**SHexCer 42:3;O2**

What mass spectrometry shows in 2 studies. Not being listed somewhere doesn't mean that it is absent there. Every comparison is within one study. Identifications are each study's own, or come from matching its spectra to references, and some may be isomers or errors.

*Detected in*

- HCT116 spheroids (Homo sapiens)  1 study
- HT-29 spheroids (Homo sapiens)  1 study
- brain (Mus musculus)  1 study